**Protein abundance in human Jurkat T-cell leukemia cells (1 to 207 of 6228)**

Jurkat is a human T-cell acute lymphoblastic leukemia line used as a model of T-cell signalling. Cells were grown in RPMI with fetal bovine serum, harvested and lysed whole in hot SDS buffer for label-free shotgun proteomics, as part of a survey of eleven human cell lines.

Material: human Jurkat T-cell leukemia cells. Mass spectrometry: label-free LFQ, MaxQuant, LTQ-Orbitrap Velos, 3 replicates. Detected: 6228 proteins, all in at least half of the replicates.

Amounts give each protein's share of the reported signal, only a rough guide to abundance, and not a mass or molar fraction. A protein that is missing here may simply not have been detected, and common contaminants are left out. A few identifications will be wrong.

| Gene name | Protein id | Protein | Share (ppm) |
| --- | --- | --- | --- |
| MYH9 | P35579 | Myosin-9 | 6400 |
| HSP90AB1/HSP90AB3P | P08238 | Heat shock protein HSP 90-beta | 5000 |
| ADA | P00813 | Adenosine deaminase | 4900 |
| HSP90AA1 | P07900 | Heat shock protein HSP 90-alpha | 4600 |
| XRCC6 | P12956 | X-ray repair cross-complementing protein 6 | 4500 |
| CCT6A | P40227 | T-complex protein 1 subunit zeta | 3900 |
| CLTC | Q00610 | Clathrin heavy chain 1 | 3800 |
| PGK1 | P00558 | Phosphoglycerate kinase 1 | 3800 |
| LCP1 | P13796 | Plastin-2 | 3500 |
| ANXA6 | A6NN80 | Annexin A6, isoform CRA_c | 3400 |
| HSPA8 | P11142 | Heat shock cognate 71 kDa protein | 3400 |
| EEF2 | P13639 | Elongation factor 2 | 3400 |
| EEF1A1 | P68104 | Elongation factor 1-alpha 1 | 3300 |
| GAPDH | P04406 | Glyceraldehyde-3-phosphate dehydrogenase | 3300 |
| H4C1 | P62805 | Histone H4 | 3200 |
| NCL | P19338 | Nucleolin | 3200 |
| LMNB1 | P20700 | Lamin-B1 | 3100 |
| WDR1 | O75083 | WD repeat-containing protein 1 | 3100 |
| CCT5 | P48643 | T-complex protein 1 subunit epsilon | 3000 |
| SPTBN1 | Q01082 | Spectrin beta chain, non-erythrocytic 1 | 3000 |
| PARP1 | P09874 | Poly [ADP-ribose] polymerase 1 | 3000 |
| PKM | P14618 | Pyruvate kinase PKM | 2900 |
| SPTAN1 | Q13813 | Spectrin alpha chain, non-erythrocytic 1 | 2900 |
| HNRNPU | Q00839 | Heterogeneous nuclear ribonucleoprotein U | 2800 |
| TUBB4B | P68371 | Tubulin beta-4B chain | 2800 |
| PGAM1 | P18669 | Phosphoglycerate mutase 1 | 2800 |
| DYNC1H1 | Q14204 | Cytoplasmic dynein 1 heavy chain 1 | 2800 |
| HSPD1 | P10809 | 60 kDa heat shock protein, mitochondrial | 2700 |
| HNRNPH1 | P31943 | Heterogeneous nuclear ribonucleoprotein H | 2700 |
| MSN | P26038 | Moesin | 2700 |
| HNRNPK | P61978 | Heterogeneous nuclear ribonucleoprotein K | 2600 |
| CCT3 | P49368 | T-complex protein 1 subunit gamma | 2600 |
| PTPRC | P08575 | Receptor-type tyrosine-protein phosphatase C | 2600 |
| DDX17 | Q92841 | Probable ATP-dependent RNA helicase DDX17 | 2500 |
| AARS1 | P49588 | Alanine--tRNA ligase, cytoplasmic | 2500 |
| TCP1 | P17987 | T-complex protein 1 subunit alpha | 2500 |
| H2BC21 | Q16778 | Histone H2B type 2-E | 2500 |
| YWHAQ | P27348 | 14-3-3 protein theta | 2500 |
| IDH2 | P48735 | Isocitrate dehydrogenase [NADP], mitochondrial | 2400 |
| MYO1G | B0I1T2 | Unconventional myosin-Ig | 2400 |
| ARHGDIB | P52566 | Rho GDP-dissociation inhibitor 2 | 2400 |
| ATP5F1B | P06576 | ATP synthase F(1) complex subunit beta, mitochondrial | 2300 |
| IFI16 | Q16666 | Gamma-interferon-inducible protein 16 | 2300 |
| CCT7 | Q99832 | T-complex protein 1 subunit eta | 2300 |
| HSPA4 | P34932 | Heat shock 70 kDa protein 4 | 2300 |
| IQGAP1 | P46940 | Ras GTPase-activating-like protein IQGAP1 | 2200 |
| LDHB | P07195 | L-lactate dehydrogenase B chain | 2200 |
| LCK | P06239 | Tyrosine-protein kinase Lck | 2200 |
| CALR | P27797 | Calreticulin | 2100 |
| SNRNP200 | O75643 | U5 small nuclear ribonucleoprotein 200 kDa helicase | 2100 |
| STIP1 | P31948 | Stress-induced-phosphoprotein 1 | 2100 |
| MDH2 | P40926 | Malate dehydrogenase, mitochondrial | 2100 |
| SYNCRIP | O60506 | Heterogeneous nuclear ribonucleoprotein Q | 2100 |
| PRPF8 | Q6P2Q9 | Pre-mRNA-processing-splicing factor 8 | 2100 |
| ENO1 | P06733 | Alpha-enolase | 2100 |
| FLNA | P21333 | Filamin-A | 2100 |
| HNRNPA3 | P51991 | Heterogeneous nuclear ribonucleoprotein A3 | 2100 |
| RPS27A | P62979 | Ubiquitin-ribosomal protein eS31 fusion protein | 2100 |
| DHX15 | O43143 | ATP-dependent RNA helicase DHX15 | 2000 |
| HNRNPL | P14866 | Heterogeneous nuclear ribonucleoprotein L | 2000 |
| CFL1 | P23528 | Cofilin-1 | 2000 |
| H1-2 | P16403 | Histone H1.2 | 2000 |
| CAND1 | Q86VP6 | Cullin-associated NEDD8-dissociated protein 1 | 2000 |
| DIAPH1 | O60610 | Protein diaphanous homolog 1 | 2000 |
| HSPA5 | P11021 | Endoplasmic reticulum chaperone BiP | 1900 |
| VCP | P55072 | Transitional endoplasmic reticulum ATPase | 1900 |
| P4HB | P07237 | Protein disulfide-isomerase | 1900 |
| HMGB1/HMGB1P1 | P09429 | High mobility group protein B1 | 1800 |
| UBA1 | P22314 | Ubiquitin-like modifier-activating enzyme 1 | 1800 |
| MCM2 | P49736 | DNA replication licensing factor MCM2 | 1800 |
| ACO2 | Q99798 | Aconitate hydratase, mitochondrial | 1800 |
| HNRNPR | O43390 | Heterogeneous nuclear ribonucleoprotein R | 1800 |
| ALDOA | P04075 | Fructose-bisphosphate aldolase A | 1700 |
| ACTN4 | O43707 | Alpha-actinin-4 | 1700 |
| RPL4 | P36578 | Large ribosomal subunit protein uL4 | 1700 |
| SSB | P05455 | Lupus La protein | 1700 |
| NPM1 | P06748 | Nucleophosmin | 1700 |
| RPS8 | P62241 | Small ribosomal subunit protein eS8 | 1700 |
| DOCK2 | Q92608 | Dedicator of cytokinesis protein 2 | 1600 |
| KPNB1 | Q14974 | Importin subunit beta-1 | 1600 |
| PRKDC | P78527 | DNA-dependent protein kinase catalytic subunit | 1600 |
| CACYBP | Q9HB71 | Calcyclin-binding protein | 1600 |
| H2AC11/H2AC18/H2AC20/… | P0C0S8 | Histone H2A type 1 | 1600 |
| PAICS | P22234 | Bifunctional phosphoribosylaminoimidazole carboxylase/phosphoribosylaminoimidazole succinocarboxamide synthetase | 1600 |
| ILF3 | Q12906 | Interleukin enhancer-binding factor 3 | 1600 |
| ACLY | P53396 | ATP-citrate synthase | 1600 |
| MYH10 | P35580 | Myosin-10 | 1600 |
| CCT4 | P50991 | T-complex protein 1 subunit delta | 1500 |
| USP14 | P54578 | Ubiquitin carboxyl-terminal hydrolase 14 | 1500 |
| PPP2R1A | P30153 | Serine/threonine-protein phosphatase 2A 65 kDa regulatory subunit A alpha isoform | 1500 |
| TOP2B | Q02880 | DNA topoisomerase 2-beta | 1500 |
| RPS4X | P62701 | Small ribosomal subunit protein eS4, X isoform | 1500 |
| XRCC5 | P13010 | X-ray repair cross-complementing protein 5 | 1500 |
| EIF4A1 | P60842 | Eukaryotic initiation factor 4A-I | 1500 |
| MATR3 | A8MXP9 | Putative uncharacterized protein MATR3 | 1500 |
| ILF2 | Q12905 | Interleukin enhancer-binding factor 2 | 1500 |
| PPP1CA | P62136 | Serine/threonine-protein phosphatase PP1-alpha catalytic subunit | 1500 |
| TPI1 | P60174 | Triosephosphate isomerase | 1500 |
| RACK1 | P63244 | Small ribosomal subunit protein RACK1 | 1500 |
| PA2G4 | Q9UQ80 | Proliferation-associated protein 2G4 | 1400 |
| PFN1 | P07737 | Profilin-1 | 1400 |
| PRDX1 | Q06830 | Peroxiredoxin-1 | 1400 |
| HNRNPC | P07910 | Heterogeneous nuclear ribonucleoproteins C1/C2 | 1400 |
| PSME1 | Q06323 | Proteasome activator complex subunit 1 | 1400 |
| CORO1A | P31146 | Coronin-1A | 1400 |
| HSPA9 | P38646 | Stress-70 protein, mitochondrial | 1400 |
| FERMT3 | Q86UX7 | Fermitin family homolog 3 | 1400 |
| MTHFD1 | P11586 | C-1-tetrahydrofolate synthase, cytoplasmic | 1400 |
| GDI2 | P50395 | Rab GDP dissociation inhibitor beta | 1400 |
| HSP90B1 | P14625 | Endoplasmin | 1400 |
| ACAT2 | Q9BWD1 | Acetyl-CoA acetyltransferase, cytosolic | 1400 |
| FKBP4 | Q02790 | Peptidyl-prolyl cis-trans isomerase FKBP4 | 1400 |
| MCM4 | P33991 | DNA replication licensing factor MCM4 | 1300 |
| TARS1 | P26639 | Threonine--tRNA ligase 1, cytoplasmic | 1300 |
| CCT2 | P78371 | T-complex protein 1 subunit beta | 1300 |
| FDFT1 | P37268 | Squalene synthase | 1300 |
| TALDO1 | P37837 | Transaldolase | 1300 |
| FH | P07954 | Fumarate hydratase, mitochondrial | 1300 |
| COPA | P53621 | Coatomer subunit alpha | 1300 |
| TKT | P29401 | Transketolase | 1300 |
| ATP5F1A | P25705 | ATP synthase F(1) complex subunit alpha, mitochondrial | 1300 |
| PDIA3 | P30101 | Protein disulfide-isomerase A3 | 1300 |
| EPRS1 | P07814 | Bifunctional glutamate/proline--tRNA ligase | 1300 |
| GARS | Q75MN1 | Uncharacterized protein GARS | 1300 |
| SHMT2 | P34897 | Serine hydroxymethyltransferase, mitochondrial | 1300 |
| PDIA4 | P13667 | Protein disulfide-isomerase A4 | 1300 |
| YARS1 | P54577 | Tyrosine--tRNA ligase, cytoplasmic | 1300 |
| SND1 | Q7KZF4 | Staphylococcal nuclease domain-containing protein 1 | 1300 |
| DDX39A | O00148 | ATP-dependent RNA helicase DDX39A | 1300 |
| RPS9 | P46781 | Small ribosomal subunit protein uS4 | 1200 |
| CCT8 | P50990 | T-complex protein 1 subunit theta | 1200 |
| DPYSL2 | Q16555 | Dihydropyrimidinase-related protein 2 | 1200 |
| DDX1 | Q92499 | ATP-dependent RNA helicase DDX1 | 1200 |
| NARS1 | O43776 | Asparagine--tRNA ligase, cytoplasmic | 1200 |
| DDB1 | Q16531 | DNA damage-binding protein 1 | 1200 |
| GSTP1 | P09211 | Glutathione S-transferase P | 1200 |
| NIPSNAP1 | Q9BPW8 | Protein NipSnap homolog 1 | 1200 |
| EIF3A | Q14152 | Eukaryotic translation initiation factor 3 subunit A | 1200 |
| TUFM | P49411 | Elongation factor Tu, mitochondrial | 1200 |
| RPS7 | P62081 | Small ribosomal subunit protein eS7 | 1200 |
| LARS1 | Q9P2J5 | Leucine--tRNA ligase, cytoplasmic | 1200 |
| HNRNPD | Q14103 | Heterogeneous nuclear ribonucleoprotein D0 | 1200 |
| PRKCA | P17252 | Protein kinase C alpha type | 1200 |
| RPL3 | P39023 | Large ribosomal subunit protein uL3 | 1200 |
| NONO | Q15233 | Non-POU domain-containing octamer-binding protein | 1200 |
| GANAB | Q14697 | Neutral alpha-glucosidase AB | 1200 |
| HNRNPA2B1 | P22626 | Heterogeneous nuclear ribonucleoproteins A2/B1 | 1200 |
| GPI | P06744 | Glucose-6-phosphate isomerase | 1200 |
| PSMD2 | Q13200 | 26S proteasome non-ATPase regulatory subunit 2 | 1200 |
| MACROH2A1 | O75367 | Core histone macro-H2A.1 | 1200 |
| DDX5 | P17844 | Probable ATP-dependent RNA helicase DDX5 | 1200 |
| RAN | P62826 | GTP-binding nuclear protein Ran | 1200 |
| ENO2 | P09104 | Gamma-enolase | 1200 |
| MCM3 | P25205 | DNA replication licensing factor MCM3 | 1100 |
| H1-5 | P16401 | Histone H1.5 | 1100 |
| LDHA | P00338 | L-lactate dehydrogenase A chain | 1100 |
| RPN1 | P04843 | Dolichyl-diphosphooligosaccharide--protein glycosyltransferase subunit 1 | 1100 |
| ESYT1 | Q9BSJ8 | Extended synaptotagmin-1 | 1100 |
| H2BC4/H2BC14 | P62807 | Histone H2B type 1-C/E/F/G/I | 1100 |
| RTCB | Q9Y3I0 | RNA-splicing ligase RtcB homolog | 1100 |
| RPLP2 | P05387 | Large ribosomal subunit protein P2 | 1100 |
| FLNB | O75369 | Filamin-B | 1100 |
| PTGES3 | Q15185 | Prostaglandin E synthase 3 | 1100 |
| PGD | P52209 | 6-phosphogluconate dehydrogenase, decarboxylating | 1100 |
| RPL15 | P61313 | Large ribosomal subunit protein eL15 | 1100 |
| PSMA6 | P60900 | Proteasome subunit alpha type-6 | 1100 |
| CANX | P27824 | Calnexin | 1100 |
| STRAP | Q9Y3F4 | Serine-threonine kinase receptor-associated protein | 1100 |
| HMGB2 | P26583 | High mobility group protein B2 | 1100 |
| RCC2 | Q9P258 | Protein RCC2 | 1100 |
| RPL30 | P62888 | Large ribosomal subunit protein eL30 | 1100 |
| SMC3 | Q9UQE7 | Structural maintenance of chromosomes protein 3 | 1100 |
| RPL7 | P18124 | Large ribosomal subunit protein uL30 | 1100 |
| HDAC1 | Q13547 | Histone deacetylase 1 | 1100 |
| ZAP70 | P43403 | Tyrosine-protein kinase ZAP-70 | 1100 |
| RPL10A | P62906 | Large ribosomal subunit protein uL1 | 1100 |
| RPSA | P08865 | Small ribosomal subunit protein uS2 | 1000 |
| RPS2 | P15880 | Small ribosomal subunit protein uS5 | 1000 |
| GSTO1 | P78417 | Glutathione S-transferase omega-1 | 1000 |
| EFTUD2 | Q15029 | 116 kDa U5 small nuclear ribonucleoprotein component | 1000 |
| G6PD | P11413 | Glucose-6-phosphate 1-dehydrogenase | 1000 |
| DARS1 | P14868 | Aspartate--tRNA ligase, cytoplasmic | 1000 |
| PPIA | P62937 | Peptidyl-prolyl cis-trans isomerase A | 1000 |
| FEN1 | P39748 | Flap endonuclease 1 | 1000 |
| VDAC2 | P45880 | Non-selective voltage-gated ion channel VDAC2 | 1000 |
| PABPC1/PABPC3 | P11940 | Polyadenylate-binding protein 1 | 1000 |
| LRPPRC | P42704 | Leucine-rich PPR motif-containing protein, mitochondrial | 1000 |
| IQGAP2 | Q13576 | Ras GTPase-activating-like protein IQGAP2 | 1000 |
| CAPN1 | P07384 | Calpain-1 catalytic subunit | 1000 |
| PSMD1 | Q99460 | 26S proteasome non-ATPase regulatory subunit 1 | 1000 |
| CAPZB | P47756 | F-actin-capping protein subunit beta | 1000 |
| PHGDH | O43175 | D-3-phosphoglycerate dehydrogenase | 1000 |
| GMPS | P49915 | GMP synthase [glutamine-hydrolyzing] | 1000 |
| RPS12 | P25398 | Small ribosomal subunit protein eS12 | 990 |
| CSE1L | P55060 | Exportin-2 | 990 |
| RARS1 | P54136 | Arginine--tRNA ligase, cytoplasmic | 980 |
| RPL6 | Q02878 | Large ribosomal subunit protein eL6 | 980 |
| RBM8A | Q9Y5S9 | RNA-binding protein 8A | 980 |
| PSMD3 | O43242 | 26S proteasome non-ATPase regulatory subunit 3 | 980 |
| NAT10 | Q9H0A0 | RNA cytidine acetyltransferase | 970 |
| HADHA | P40939 | Trifunctional enzyme subunit alpha, mitochondrial | 970 |
| OXCT1 | P55809 | Succinyl-CoA:3-ketoacid coenzyme A transferase 1, mitochondrial | 970 |
| MCM6 | Q14566 | DNA replication licensing factor MCM6 | 960 |
| DHX9 | Q08211 | ATP-dependent RNA helicase A | 950 |
| GDI1 | P31150 | Rab GDP dissociation inhibitor alpha | 950 |
| LAP3 | P28838 | Cytosol aminopeptidase | 950 |
| SNRNP70 | P08621 | U1 small nuclear ribonucleoprotein 70 kDa | 950 |

Lymphocyte proteins stand out among the most abundant: adenosine deaminase, the T-cell kinase LCK, the leukocyte phosphatase CD45 (PTPRC), plastin-2, RhoGDI2 and myosin-Ig. Nuclear proteins such as histones, lamin B1 and PARP1 also rank high, fitting a small cell with a large nucleus.